Title: Zfp346, Zinc finger protein 346, Mus musculus [E9Q7N8]

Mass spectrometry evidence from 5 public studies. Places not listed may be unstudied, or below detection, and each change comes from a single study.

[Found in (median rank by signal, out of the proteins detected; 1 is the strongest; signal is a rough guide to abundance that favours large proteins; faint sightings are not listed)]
IMG microglial cells	no. 3900 of 8100 (1 study)
ML-1 cells	no. 3900 of 7100 (1 study)
MIN6 cells	no. 4400 of 8300 (1 study)
NIH-3T3 cells	no. 4600 of 6800 (1 study)

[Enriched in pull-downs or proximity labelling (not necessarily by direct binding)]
streptavidin pull-downs with biotinylated RNA oligonucleotides from lysate of mouse NSC-34 cells | Biotin-pd7SK pull-down vs scrambled Biotin-scr control | quantified only in 7SK pull-down (n=3)